== Escherichia coli elaB, Protein ElaB ==

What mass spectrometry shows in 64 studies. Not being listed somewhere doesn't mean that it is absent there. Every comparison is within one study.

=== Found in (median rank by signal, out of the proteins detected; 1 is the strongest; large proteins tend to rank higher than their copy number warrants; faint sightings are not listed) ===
  cultured cells (Escherichia coli with Escherichia phage hildybeyeler) | no. 100 of 2400 (1 study)
  biofilm | no. 200 of 2100 (2 studies, 98 to 310)
  adhered cells | no. 290 of 1000 (1 study)
  cultured cells | no. 460 of 1700 (49 studies, middle half 260 to 740)
  cultured cells (Escherichia coli with Eggerthella lenta) | no. 520 of 1300 (1 study)
  cultured cells (Escherichia coli with Escherichia virus T7) | no. 1400 of 2700 (1 study)
  cultured cells (Escherichia coli with Piromyces finnis) | no. 1100 of 1600 (1 study)

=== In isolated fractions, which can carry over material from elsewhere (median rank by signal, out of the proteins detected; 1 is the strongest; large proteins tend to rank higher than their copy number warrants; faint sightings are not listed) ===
  cultured cells, Tris/Triton X-100-soluble fraction | no. 54 of 820 (1 study)
  cultured cells, membranes | no. 130 of 1600 (2 studies, 50 to 210)
  cultured cells, 50S ribosomal subunits | no. 77 of 560 (1 study)
  cultured cells, soluble high molecular weight fraction | no. 140 of 1800 (1 study)
  cultured cells, insoluble fraction | no. 190 of 2000 (2 studies, 130 to 250)
  cultured cells, 50S ribosomal particles | no. 130 of 860 (1 study)
  cultured cells, Tris/SDS-soluble fraction | no. 110 of 650 (1 study)
  cultured cells, membrane vesicles, gradient fraction 4 | no. 210 of 2000 (1 study)
  cultured cells, membrane vesicles, gradient fraction 5 | no. 210 of 2000 (1 study)
  cultured cells, 30S ribosomal particles | no. 160 of 1000 (1 study)
  cultured cells, 40S particles | no. 160 of 1000 (1 study)
  cultured cells, 20S particles | no. 220 of 1100 (1 study)
  cultured cells, membrane vesicles, gradient fraction 6 | no. 380 of 2000 (1 study)
  cultured cells, membrane vesicles, gradient fraction 7 | no. 430 of 2000 (1 study)
  cultured cells, soluble fraction | no. 500 of 2100 (1 study)
  cultured cells, protein aggregates | no. 540 of 2400 (1 study)

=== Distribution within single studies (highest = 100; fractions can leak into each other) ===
  fractions of cultured cells: membrane vesicles, gradient fraction 4 100, membranes 89, membrane vesicles, gradient fraction 5 89, membrane vesicles, gradient fraction 6 50, down to membrane vesicles 25
  fractions of cultured cells: Tris/Triton X-100-soluble fraction 100, Tris/SDS-soluble fraction 47, Tris-soluble fraction 2

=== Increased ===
  editing-deficient IleRS vs wild-type IleRS, both with clpB deletion and valine added, in Escherichia coli K-12 cells: 1.5x (n=4)
  editing-deficient IleRS vs wild-type IleRS, both with clpB deletion and norvaline added, in Escherichia coli K-12 cells: 1.8x (n=4)
  valine added vs no addition, editing-deficient IleRS with clpB deletion, in Escherichia coli K-12 cells: 1.7x (n=4)
  norvaline added vs no addition, editing-deficient IleRS with clpB deletion, in Escherichia coli K-12 cells: 1.8x (n=4)
  valine added vs no addition, editing-deficient IleRS, in Escherichia coli K-12 cells: 1.6x (n=4)
  fur deletion vs wild type, anaerobic growth, in uropathogenic Escherichia coli CFT073 cells grown in MOPS glucose minimal medium: 1.7x (n=3)
  early stationary phase vs exponential phase, in Escherichia coli K-12 DH5α cells grown in M9LB medium: 1.4x (n=3)
  early stationary phase vs exponential phase, in OOPS interphase (protein-RNA adducts) from UV-cross-linked Escherichia coli K-12 DH5α cells grown in M9LB medium: 1.7x (n=3)
  sdsR deletion vs wild type, in Escherichia coli K-12 MG1655 cells grown in Gutnick minimal medium and nitrogen-starved for 24 h: 1.5x (n=3)
  nitroxoline-resistant mutant M7 vs wild type, in Escherichia coli ATCC 25922 grown to early stationary phase in Mueller-Hinton broth: 1.6x (n=4)
  argR deletion vs wild type, both in glucose plus L-arginine, in Escherichia coli BW25113 cells grown in M9 minimal medium: 1.5x (n=3)
  Resc4 expression vs natural metC expression, in soluble fraction of E. coli delta metC cells grown in minimal medium to stationary phase: 3.5x (n=3)

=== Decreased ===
  L31 deletion vs wild type, in Escherichia coli K-12 MG1655 cells: 2.3x (n=3)
  dnaKJ deletion vs wild type, in Escherichia coli MG1655 cells grown in LB: 4.8x (n=2)
  dnaKJ and lon deletion vs wild type, in Escherichia coli MG1655 cells grown in LB: 6.7x (n=2)
  periplasmic hGH production (OmpA signal peptide) vs empty vector, in Escherichia coli W3110 Δrha cells carrying a rhamnose-inducible expression vector, grown in LB: 3.8x (n=3)
  90 min outgrowth vs stationary phase (0 min), in Escherichia coli K-12 cells growing in LB: 2.6x (n=2)
  miaA deletion vs wild type, in extraintestinal pathogenic Escherichia coli strain UTI89 grown in LB to mid-log phase: 2x (n=3)
  hfq deletion vs wild type, in Escherichia coli K-12 MG1655 cells grown in Gutnick minimal medium and nitrogen-starved for 24 h: 6x (n=3)
  nitroxoline-resistant mutant M10 vs wild type, in Escherichia coli ATCC 25922 grown to early stationary phase in Mueller-Hinton broth: 2.2x (n=4)
  5x rnpA49 amplification vs rnpA49 parent, both at 40 C, in Escherichia coli K-12 MG1655 cultures: 1.4x (n=2)
  tusA deletion vs wild type, in Escherichia coli BW25113 cells grown anaerobically in LB with nitrate: 2.8x (n=3)
  mnmA deletion vs wild type, in Escherichia coli BW25113 cells grown anaerobically in LB with nitrate: 2.2x (n=3)
  evolved K4Me2 vs K4e parental strain, during mevalonate production, in engineered formatotrophic Escherichia coli K4 strains carrying the mevalonate pathway plasmid: 2.1x (n=4)
  evolved K4Me2 vs K4e parental strain, in engineered formatotrophic Escherichia coli K4 strains: 2.2x (n=3)
  glucose plus casamino acids vs glucose only, wild type, in Escherichia coli BW25113 cells grown in M9 minimal medium: 2x (n=3)
  glucose plus casamino acids vs glucose only, strain LY177, in Escherichia coli cells grown in M9 minimal medium: 2.8x (n=3)
  0.5 mM IPTG vs no IPTG, phaB plasmid, in engineered E. coli strain MX203 cultures: 1.6x (n=3)

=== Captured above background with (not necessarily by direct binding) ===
  PpiD-SPA pull-down vs control pull-down, in anti-FLAG pull-downs of peptidisc-reconstituted membrane proteome from Escherichia coli K-12 cells: 2.4x (n=6)
  DXPS-ABP 1 adduct pull-down vs biotin control, in pull-downs from Escherichia coli MG1655 lysate with immobilized DXPS-ABP 1 adducts: 5.5x (n=3, technical repeats)

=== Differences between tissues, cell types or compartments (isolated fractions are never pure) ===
  Tris/Triton X-100-soluble fraction vs Tris-soluble fraction, in Escherichia coli K-12 MG1655 cells grown in LB to early stationary phase: 64x higher (n=3)
  Tris/SDS-soluble fraction vs Tris-soluble fraction, in Escherichia coli K-12 MG1655 cells grown in LB to early stationary phase: 19x higher (n=3)